## SH3 domain-containing protein (BCAR1) in Gallus gallus

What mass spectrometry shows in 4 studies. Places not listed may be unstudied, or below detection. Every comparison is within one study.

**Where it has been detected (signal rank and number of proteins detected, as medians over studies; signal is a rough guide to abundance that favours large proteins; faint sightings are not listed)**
brain [no. 3200 of 6300 (1 study)]
bursa of Fabricius (Gallus gallus with Reticuloendotheliosis virus) [no. 3800 of 5600 (1 study)]

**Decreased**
chondrogenic micromass cultures from chicken embryonic limb bud chondroprogenitor cells; day 6 vs day 1 of chondrogenic culture: 1.6-fold (n=3)

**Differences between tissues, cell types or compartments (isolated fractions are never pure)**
Gallus gallus embryo cells; migrasomes (collagen) vs cell body: 1.6-fold lower (n=3)
Gallus gallus embryo cells; migrasomes (trypsin) vs cell body: 1.7-fold lower (n=2)